UGT87A1 – UDP-glycosyltransferase 87A1, Arabidopsis thaliana [O64732]

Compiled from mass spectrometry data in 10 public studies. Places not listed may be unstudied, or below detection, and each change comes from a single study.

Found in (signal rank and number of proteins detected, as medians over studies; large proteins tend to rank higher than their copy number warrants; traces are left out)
rosette  #2000 of 4000 (2 studies, 1700 to 2300)
seedling  #3200 of 5800 (5 studies, 3100 to 3400)
whole plant  #3500 of 5400 (2 studies, 2800 to 4200)

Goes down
leaves of 28-day-old Arabidopsis thaliana plants | pNHP1 line vs wild type | 1.8-fold (n=3)
Arabidopsis thaliana Col-0 plants | nitrogen starvation vs control with nitrogen | 2.3-fold (n=4)
Arabidopsis thaliana plants | nitrogen starvation vs control with nitrogen, in atg7 knockout | 1.5-fold (n=4)